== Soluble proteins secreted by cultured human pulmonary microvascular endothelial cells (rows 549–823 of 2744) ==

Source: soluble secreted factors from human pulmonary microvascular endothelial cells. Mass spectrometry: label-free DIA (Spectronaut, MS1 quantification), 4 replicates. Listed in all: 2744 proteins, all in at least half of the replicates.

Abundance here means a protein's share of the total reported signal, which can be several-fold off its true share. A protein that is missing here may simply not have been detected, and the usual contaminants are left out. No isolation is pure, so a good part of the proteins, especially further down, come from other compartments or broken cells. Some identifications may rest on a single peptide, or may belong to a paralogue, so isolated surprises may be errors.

rank	symbol	accession	protein name	share (%)	found in
549	ROBO1	Q9Y6N7	Roundabout homolog 1	0.025	4/4
550	NANS	Q9NR45	N-acetylneuraminate-9-phosphate synthase	0.025	4/4
551	RPL12	P30050	Large ribosomal subunit protein uL11	0.025	4/4
552	VPS26A	O75436	Vacuolar protein sorting-associated protein 26A	0.025	4/4
553	F10	P00742	Coagulation factor X	0.025	4/4
554	SEMA3D	O95025	Semaphorin-3D	0.025	4/4
555	GPS1	Q13098	COP9 signalosome complex subunit 1	0.025	4/4
556	CDC37	Q16543	Hsp90 co-chaperone Cdc37	0.025	4/4
557	CGAS	Q8N884	Cyclic GMP-AMP synthase	0.024	4/4
558	EFEMP2	O95967	EGF-containing fibulin-like extracellular matrix protein 2	0.024	4/4
559	COPS2	P61201	COP9 signalosome complex subunit 2	0.024	4/4
560	PEPD	P12955	Xaa-Pro dipeptidase	0.024	4/4
561	MAPRE3	Q9UPY8	Microtubule-associated protein RP/EB family member 3	0.024	4/4
562	ANP32A	P39687	Acidic leucine-rich nuclear phosphoprotein 32 family member A	0.024	4/4
563	ERP44	Q9BS26	Endoplasmic reticulum resident protein 44	0.024	4/4
564	EFTUD2	Q15029	116 kDa U5 small nuclear ribonucleoprotein component	0.024	4/4
565	PRDX5	P30044	Peroxiredoxin-5, mitochondrial	0.024	4/4
566	PHYHIPL	Q96FC7	Phytanoyl-CoA hydroxylase-interacting protein-like	0.024	3/4
567	SNAP91	O60641	Clathrin coat assembly protein AP180	0.024	4/4
568	PLTP	P55058	Phospholipid transfer protein	0.024	4/4
569	MTAP	Q13126	S-methyl-5'-thioadenosine phosphorylase	0.024	4/4
570	PCBP1	Q15365	Poly(rC)-binding protein 1	0.024	4/4
571	SEMA3A	Q14563	Semaphorin-3A	0.024	4/4
572	FAM20C	Q8IXL6	Extracellular serine/threonine protein kinase FAM20C	0.024	4/4
573	HSPA13	P48723	Heat shock 70 kDa protein 13	0.023	4/4
574	PSG8	Q9UQ74	Pregnancy-specific beta-1-glycoprotein 8	0.023	4/4
575	SRPX	P78539	Sushi repeat-containing protein SRPX	0.023	4/4
576	LTBP2	Q14767	Latent-transforming growth factor beta-binding protein 2	0.023	4/4
577	OSMR	Q99650	Oncostatin-M-specific receptor subunit beta	0.023	4/4
578	LIPA	P38571	Lysosomal acid lipase/cholesteryl ester hydrolase	0.023	4/4
579	COPB2	P35606	Coatomer subunit beta'	0.023	4/4
580	MMUT	P22033	Methylmalonyl-CoA mutase, mitochondrial	0.023	4/4
581	GDA	Q9Y2T3	Guanine deaminase	0.023	3/4
582	UBA3	Q8TBC4	NEDD8-activating enzyme E1 catalytic subunit	0.023	4/4
583	MCTS1	Q9ULC4	Malignant T-cell-amplified sequence 1	0.023	4/4
584	PDIA6	Q15084	Protein disulfide-isomerase A6	0.023	4/4
585	CARS1	P49589	Cysteine--tRNA ligase, cytoplasmic	0.023	4/4
586	WARS1	P23381	Tryptophan--tRNA ligase, cytoplasmic	0.023	4/4
587	CCN3	P48745	CCN family member 3	0.023	4/4
588	ETF1	P62495	Eukaryotic peptide chain release factor subunit 1	0.023	4/4
589	PTPRK	Q15262	Receptor-type tyrosine-protein phosphatase kappa	0.023	4/4
590	LMO7	Q8WWI1	LIM domain only protein 7	0.023	3/4
591	PSMD13	Q9UNM6	26S proteasome non-ATPase regulatory subunit 13	0.023	4/4
592	DPYSL4	O14531	Dihydropyrimidinase-related protein 4	0.023	3/4
593	LRP1	Q07954	Prolow-density lipoprotein receptor-related protein 1	0.023	4/4
594	SMS	P52788	Spermine synthase	0.023	4/4
595	FKBP3	Q00688	Peptidyl-prolyl cis-trans isomerase FKBP3	0.023	4/4
596	RPL15	P61313	Large ribosomal subunit protein eL15	0.023	4/4
597	TGFB1	P01137	Transforming growth factor beta-1 proprotein	0.023	4/4
598	B4GALT1	P15291	Beta-1,4-galactosyltransferase 1	0.023	4/4
599	ERAP2	Q6P179	Endoplasmic reticulum aminopeptidase 2	0.023	4/4
600	PNP	P00491	Purine nucleoside phosphorylase	0.023	4/4
601	RPL5	P46777	Large ribosomal subunit protein uL18	0.023	4/4
602	EIF3A	Q14152	Eukaryotic translation initiation factor 3 subunit A	0.023	4/4
603	HNRNPA2B1	P22626	Heterogeneous nuclear ribonucleoproteins A2/B1	0.023	4/4
604	HMGCS1	Q01581	Hydroxymethylglutaryl-CoA synthase, cytoplasmic	0.022	4/4
605	MCAM	P43121	Cell surface glycoprotein MUC18	0.022	4/4
606	MACROH2A1	O75367	Core histone macro-H2A.1	0.022	4/4
607	AK2	P54819	Adenylate kinase 2, mitochondrial	0.022	4/4
608	RNASET2	O00584	Ribonuclease T2	0.022	4/4
609	PSME3	P61289	Proteasome activator complex subunit 3	0.022	4/4
610	NIBAN2	Q96TA1	Protein Niban 2	0.022	4/4
611	RARS1	P54136	Arginine--tRNA ligase, cytoplasmic	0.022	4/4
612	S100A1	P23297	Protein S100-A1	0.022	4/4
613	MARCKS	P29966	Myristoylated alanine-rich C-kinase substrate	0.022	4/4
614	CCBE1	Q6UXH8	Collagen and calcium-binding EGF domain-containing protein 1	0.022	4/4
615	RPS27L	Q71UM5	Ribosomal protein eS27-like	0.022	4/4
616	CP	P00450	Ceruloplasmin	0.022	4/4
617	C1QL1	O75973	C1q-related factor	0.022	4/4
618	GNPDA2	Q8TDQ7	Glucosamine-6-phosphate deaminase 2	0.022	4/4
619	LTBP4	Q8N2S1	Latent-transforming growth factor beta-binding protein 4	0.022	4/4
620	PFAS	O15067	Phosphoribosylformylglycinamidine synthase	0.022	4/4
621	CALU	O43852	Calumenin	0.022	4/4
622	CANX	P27824	Calnexin	0.022	4/4
623	HMGA1	P17096	High mobility group protein HMG-I/HMG-Y	0.022	4/4
624	AP1M1	Q9BXS5	AP-1 complex subunit mu-1	0.022	4/4
625	RAB11B	Q15907	Ras-related protein Rab-11B	0.022	4/4
626	TNC	P24821	Tenascin	0.022	4/4
627	CDH2	P19022	Cadherin-2	0.021	4/4
628	COPS8	Q99627	COP9 signalosome complex subunit 8	0.021	4/4
629	HNRNPUL2	Q1KMD3	Heterogeneous nuclear ribonucleoprotein U-like protein 2	0.021	4/4
630	NARS1	O43776	Asparagine--tRNA ligase, cytoplasmic	0.021	4/4
631	SEPTIN9	Q9UHD8	Septin-9	0.021	4/4
632	RPS25	P62851	Small ribosomal subunit protein eS25	0.021	4/4
633	WNT5B	Q9H1J7	Protein Wnt-5b	0.021	4/4
634	MRPL46	Q9H2W6	Large ribosomal subunit protein mL46	0.021	4/4
635	YARS1	P54577	Tyrosine--tRNA ligase, cytoplasmic	0.021	4/4
636	RAB7A	P51149	Ras-related protein Rab-7a	0.021	4/4
637	GSTP1	P09211	Glutathione S-transferase P	0.021	4/4
638	NIF3L1	Q9GZT8	NIF3-like protein 1	0.021	4/4
639	PEBP1	P30086	Phosphatidylethanolamine-binding protein 1	0.021	4/4
640	GPNMB	Q14956	Transmembrane glycoprotein NMB	0.021	4/4
641	AP1G1	O43747	AP-1 complex subunit gamma-1	0.021	4/4
642	LMAN2	Q12907	Vesicular integral-membrane protein VIP36	0.021	4/4
643	ADSL	P30566	Adenylosuccinate lyase	0.021	4/4
644	ADD2	P35612	Beta-adducin	0.021	3/4
645	MAG	P20916	Myelin-associated glycoprotein	0.021	4/4
646	COPB1	P53618	Coatomer subunit beta	0.021	4/4
647	GBP1	P32455	Guanylate-binding protein 1	0.021	4/4
648	CANT1	Q8WVQ1	Soluble calcium-activated nucleotidase 1	0.021	4/4
649	ACTL6A	O96019	Actin-like protein 6A	0.02	4/4
650	ACO2	Q99798	Aconitate hydratase, mitochondrial	0.02	4/4
651	DNAJC9	Q8WXX5	DnaJ homolog subfamily C member 9	0.02	4/4
652	ADSS2	P30520	Adenylosuccinate synthetase isozyme 2	0.02	4/4
653	SRRM2	Q9UQ35	Serine/arginine repetitive matrix protein 2	0.02	3/4
654	RPS2	P15880	Small ribosomal subunit protein uS5	0.02	4/4
655	PSMC3	P17980	26S proteasome regulatory subunit 6A	0.02	4/4
656	UBE2I	P63279	SUMO-conjugating enzyme UBC9	0.02	4/4
657	TXNDC5	Q8NBS9	Thioredoxin domain-containing protein 5	0.02	4/4
658	HNRNPC	P07910	Heterogeneous nuclear ribonucleoproteins C1/C2	0.02	4/4
659	RPS3A	P61247	Small ribosomal subunit protein eS1	0.02	4/4
660	UBA2	Q9UBT2	SUMO-activating enzyme subunit 2	0.02	4/4
661	DAG1	Q14118	Dystroglycan 1	0.02	4/4
662	SUPT16H	Q9Y5B9	FACT complex subunit SPT16	0.02	4/4
663	PURA	Q00577	Transcriptional activator protein Pur-alpha	0.02	3/4
664	CCDC146	Q8IYE0	Coiled-coil domain-containing protein 146	0.02	4/4
665	MAP2	P11137	Microtubule-associated protein 2	0.02	3/4
666	FAM53C	Q9NYF3	Protein FAM53C	0.02	4/4
667	CDCP1	Q9H5V8	CUB domain-containing protein 1	0.02	4/4
668	RHOA	P61586	Transforming protein RhoA	0.02	4/4
669	XPNPEP1	Q9NQW7	Xaa-Pro aminopeptidase 1	0.02	4/4
670	ERAP1	Q9NZ08	Endoplasmic reticulum aminopeptidase 1	0.02	4/4
671	SFPQ	P23246	Splicing factor, proline- and glutamine-rich	0.02	4/4
672	PRKAR2A	P13861	cAMP-dependent protein kinase type II-alpha regulatory subunit	0.02	4/4
673	ANP32B	Q92688	Acidic leucine-rich nuclear phosphoprotein 32 family member B	0.02	4/4
674	DLST	P36957	Dihydrolipoyllysine-residue succinyltransferase component of 2-oxoglutarate dehydrogenase complex, mitochondrial	0.02	4/4
675	NEFL	P07196	Neurofilament light polypeptide	0.02	3/4
676	CRYM	Q14894	Ketimine reductase mu-crystallin	0.02	3/4
677	CPA4	Q9UI42	Carboxypeptidase A4	0.019	4/4
678	BMP1	P13497	Bone morphogenetic protein 1	0.019	4/4
679	PSIP1	O75475	PC4 and SFRS1-interacting protein	0.019	4/4
680	SDCBP	O00560	Syntenin-1	0.019	4/4
681	FAT1	Q14517	Protocadherin Fat 1	0.019	4/4
682	TPP2	P29144	Tripeptidyl-peptidase 2	0.019	4/4
683	DDX17	Q92841	Probable ATP-dependent RNA helicase DDX17	0.019	4/4
684	LZTFL1	Q9NQ48	Leucine zipper transcription factor-like protein 1	0.019	4/4
685	COL5A2	P05997	Collagen alpha-2(V) chain	0.019	4/4
686	ATP2B2	Q01814	Plasma membrane calcium-transporting ATPase 2	0.019	4/4
687	RPS9	P46781	Small ribosomal subunit protein uS4	0.019	4/4
688	ME2	P23368	NAD-dependent malic enzyme, mitochondrial	0.019	4/4
689	RAB18	Q9NP72	Ras-related protein Rab-18	0.019	4/4
690	GYG1	P46976	Glycogenin-1	0.019	3/4
691	FUCA1	P04066	Tissue alpha-L-fucosidase	0.019	4/4
692	PCDH7	O60245	Protocadherin-7	0.019	4/4
693	PSMD5	Q16401	26S proteasome non-ATPase regulatory subunit 5	0.019	4/4
694	PHGDH	O43175	D-3-phosphoglycerate dehydrogenase	0.019	4/4
695	LANCL1	O43813	Glutathione S-transferase LANCL1	0.019	4/4
696	DSG2	Q14126	Desmoglein-2	0.019	4/4
697	HDAC2	Q92769	Histone deacetylase 2	0.019	4/4
698	ATP6AP2	O75787	Renin receptor	0.019	4/4
699	CACYBP	Q9HB71	Calcyclin-binding protein	0.019	4/4
700	SERPINH1	P50454	Serpin H1	0.019	4/4
701	ITGB1	P05556	Integrin beta-1	0.019	4/4
702	PPIE	Q9UNP9	Peptidyl-prolyl cis-trans isomerase E	0.019	4/4
703	IPO5	O00410	Importin-5	0.019	4/4
704	NTN4	Q9HB63	Netrin-4	0.019	4/4
705	PGLS	O95336	6-phosphogluconolactonase	0.019	4/4
706	PPP1CA	P62136	Serine/threonine-protein phosphatase PP1-alpha catalytic subunit	0.019	4/4
707	EIF3C	Q99613	Eukaryotic translation initiation factor 3 subunit C	0.019	4/4
708	KPNA4	O00629	Importin subunit alpha-3	0.019	4/4
709	EIF3F	O00303	Eukaryotic translation initiation factor 3 subunit F	0.019	4/4
710	TPPP	O94811	Tubulin polymerization-promoting protein	0.018	3/4
711	SEC23A	Q15436	Protein transport protein Sec23A	0.018	4/4
712	TAGLN2	P37802	Transgelin-2	0.018	4/4
713	GMPS	P49915	GMP synthase [glutamine-hydrolyzing]	0.018	4/4
714	SSRP1	Q08945	FACT complex subunit SSRP1	0.018	4/4
715	ME3	Q16798	NADP-dependent malic enzyme, mitochondrial	0.018	4/4
716	ARHGAP29	Q52LW3	Rho GTPase-activating protein 29	0.018	4/4
717	HGFAC	Q04756	Hepatocyte growth factor activator serine protease	0.018	4/4
718	PLPBP	O94903	Pyridoxal phosphate homeostasis protein	0.018	4/4
719	U2AF2	P26368	Splicing factor U2AF 65 kDa subunit	0.018	4/4
720	ERO1A	Q96HE7	ERO1-like protein alpha	0.018	4/4
721	VEGFA	P15692	Vascular endothelial growth factor A, long form	0.018	4/4
722	GET3	O43681	ATPase GET3	0.018	4/4
723	CSF1	P09603	Macrophage colony-stimulating factor 1	0.018	4/4
724	DTD1	Q8TEA8	D-aminoacyl-tRNA deacylase 1	0.018	4/4
725	KPNA2	P52292	Importin subunit alpha-1	0.018	4/4
726	IK	Q13123	Protein Red	0.018	3/4
727	HEXA	P06865	Beta-hexosaminidase subunit alpha	0.018	4/4
728	PDCD6	O75340	Programmed cell death protein 6	0.018	4/4
729	CAP2	P40123	Adenylyl cyclase-associated protein 2	0.018	4/4
730	HPSE	Q9Y251	Heparanase	0.018	3/4
731	MGAT5	Q09328	Alpha-1,6-mannosylglycoprotein 6-beta-N-acetylglucosaminyltransferase A	0.018	4/4
732	NSFL1C	Q9UNZ2	NSFL1 cofactor p47	0.018	4/4
733	REXO2	Q9Y3B8	Oligoribonuclease, mitochondrial	0.017	4/4
734	PLRG1	O43660	Pleiotropic regulator 1	0.017	4/4
735	CD81	P60033	CD81 antigen	0.017	4/4
736	TG	P01266	Thyroglobulin	0.017	3/4
737	RANGAP1	P46060	Ran GTPase-activating protein 1	0.017	4/4
738	ATP6V1C1	P21283	V-type proton ATPase subunit C 1	0.017	4/4
739	ADAMTS13	Q76LX8	A disintegrin and metalloproteinase with thrombospondin motifs 13	0.017	4/4
740	AOC3	Q16853	Amine oxidase [copper-containing] 3	0.017	4/4
741	FERMT2	Q96AC1	Fermitin family homolog 2	0.017	4/4
742	KPNA3	O00505	Importin subunit alpha-4	0.017	4/4
743	PSMC2	P35998	26S proteasome regulatory subunit 7	0.017	4/4
744	RIDA	P52758	2-iminobutanoate/2-iminopropanoate deaminase	0.017	4/4
745	RBBP7	Q16576	Histone-binding protein RBBP7	0.017	4/4
746	BUB3	O43684	Mitotic checkpoint protein BUB3	0.017	4/4
747	GSTM3	P21266	Glutathione S-transferase Mu 3	0.017	3/4
748	CAB39	Q9Y376	Calcium-binding protein 39	0.017	4/4
749	RPL30	P62888	Large ribosomal subunit protein eL30	0.017	4/4
750	PFKP	Q01813	ATP-dependent 6-phosphofructokinase, platelet type	0.017	4/4
751	H3-7	Q5TEC6	Histone H3-7	0.017	3/4
752	PRPS1	P60891	Ribose-phosphate pyrophosphokinase 1	0.017	4/4
753	TSNAX	Q99598	Translin-associated protein X	0.017	4/4
754	TOP2A	P11388	DNA topoisomerase 2-alpha	0.017	4/4
755	AKR1A1	P14550	Aldo-keto reductase family 1 member A1	0.017	4/4
756	AP2A2	O94973	AP-2 complex subunit alpha-2	0.017	4/4
757	ALDH1L1	O75891	Cytosolic 10-formyltetrahydrofolate dehydrogenase	0.017	3/4
758	CUL4B	Q13620	Cullin-4B	0.017	4/4
759	ARGLU1	Q9NWB6	Arginine and glutamate-rich protein 1	0.017	4/4
760	YBX1	P67809	Y-box-binding protein 1	0.017	4/4
761	HHIP	Q96QV1	Hedgehog-interacting protein	0.016	4/4
762	BROX	Q5VW32	BRO1 domain-containing protein BROX	0.016	4/4
763	LMNB2	Q03252	Lamin-B2	0.016	4/4
764	LGALSL	Q3ZCW2	Galectin-related protein	0.016	4/4
765	ASPH	Q12797	Aspartyl/asparaginyl beta-hydroxylase	0.016	4/4
766	FASN	P49327	Fatty acid synthase	0.016	4/4
767	POTEJ	P0CG39	POTE ankyrin domain family member J	0.016	4/4
768	VPS29	Q9UBQ0	Vacuolar protein sorting-associated protein 29	0.016	4/4
769	NUP85	Q9BW27	Nuclear pore complex protein Nup85	0.016	3/4
770	KLC1	Q07866	Kinesin light chain 1	0.016	4/4
771	COMP	P49747	Cartilage oligomeric matrix protein	0.016	4/4
772	MATN3	O15232	Matrilin-3	0.016	4/4
773	PSMD6	Q15008	26S proteasome non-ATPase regulatory subunit 6	0.016	4/4
774	EPHB4	P54760	Ephrin type-B receptor 4	0.016	4/4
775	CMPK1	P30085	UMP-CMP kinase	0.016	4/4
776	PTGFRN	Q9P2B2	Prostaglandin F2 receptor negative regulator	0.016	4/4
777	EIF1AX	P47813	Eukaryotic translation initiation factor 1A, X-chromosomal	0.016	4/4
778	NCKAP1	Q9Y2A7	Nck-associated protein 1	0.016	4/4
779	AMPD2	Q01433	AMP deaminase 2	0.016	4/4
780	TRA2B	P62995	Transformer-2 protein homolog beta	0.016	3/4
781	ALDH16A1	Q8IZ83	Aldehyde dehydrogenase family 16 member A1	0.016	4/4
782	AMPH	P49418	Amphiphysin	0.016	3/4
783	IPO7	O95373	Importin-7	0.016	4/4
784	GPHN	Q9NQX3	Gephyrin	0.016	3/4
785	CSTF3	Q12996	Cleavage stimulation factor subunit 3	0.016	4/4
786	GALNT2	Q10471	Polypeptide N-acetylgalactosaminyltransferase 2	0.016	4/4
787	CPOX	P36551	Oxygen-dependent coproporphyrinogen-III oxidase, mitochondrial	0.016	4/4
788	NUDT21	O43809	Cleavage and polyadenylation specificity factor subunit 5	0.016	4/4
789	IPO9	Q96P70	Importin-9	0.016	4/4
790	PTPA	Q15257	Serine/threonine-protein phosphatase 2A activator	0.016	4/4
791	TTN	Q8WZ42	Titin	0.016	4/4
792	PITPNB	P48739	Phosphatidylinositol transfer protein beta isoform	0.016	4/4
793	CD44	P16070	CD44 antigen	0.016	4/4
794	SWAP70	Q9UH65	Switch-associated protein 70	0.016	4/4
795	SOD2	P04179	Superoxide dismutase [Mn], mitochondrial	0.016	4/4
796	ECH1	Q13011	Delta(3,5)-Delta(2,4)-dienoyl-CoA isomerase, mitochondrial	0.015	4/4
797	MTREX	P42285	Exosome RNA helicase MTR4	0.015	4/4
798	SERPINA10	Q9UK55	Protein Z-dependent protease inhibitor	0.015	4/4
799	NIPSNAP3A	Q9UFN0	Protein NipSnap homolog 3A	0.015	4/4
800	ENPP2	Q13822	Autotaxin	0.015	4/4
801	GMFB	P60983	Glia maturation factor beta	0.015	4/4
802	DIAPH1	O60610	Protein diaphanous homolog 1	0.015	4/4
803	OGA	O60502	Protein O-GlcNAcase	0.015	4/4
804	NAA15	Q9BXJ9	N-alpha-acetyltransferase 15, NatA auxiliary subunit	0.015	4/4
805	ASL	P04424	Argininosuccinate lyase	0.015	4/4
806	VAT1L	Q9HCJ6	Synaptic vesicle membrane protein VAT-1 homolog-like	0.015	3/4
807	LIPG	Q9Y5X9	Endothelial lipase	0.015	4/4
808	ALDH9A1	P49189	4-trimethylaminobutyraldehyde dehydrogenase	0.015	4/4
809	FNTA	P49354	Protein farnesyltransferase/geranylgeranyltransferase type-1 subunit alpha	0.015	4/4
810	THOP1	P52888	Thimet oligopeptidase	0.015	4/4
811	SEPHS1	P49903	Selenide, water dikinase 1	0.015	4/4
812	TAPBP	O15533	Tapasin	0.015	4/4
813	COMMD2	Q86X83	COMM domain-containing protein 2	0.015	3/4
814	DYNC1H1	Q14204	Cytoplasmic dynein 1 heavy chain 1	0.015	4/4
815	ATF6B	Q99941	Cyclic AMP-dependent transcription factor ATF-6 beta	0.015	4/4
816	RAP1GDS1	P52306	Rap1 GTPase-GDP dissociation stimulator 1	0.015	4/4
817	FABP7	O15540	Fatty acid-binding protein, brain	0.015	3/4
818	TWF1	Q12792	Twinfilin-1	0.015	4/4
819	STAU1	O95793	Double-stranded RNA-binding protein Staufen homolog 1	0.015	4/4
820	GLCE	O94923	D-glucuronyl C5-epimerase	0.015	4/4
821	HNRNPK	P61978	Heterogeneous nuclear ribonucleoprotein K	0.015	4/4
822	FABP5	Q01469	Fatty acid-binding protein 5	0.015	4/4
823	PGM3	O95394	Phosphoacetylglucosamine mutase	0.015	4/4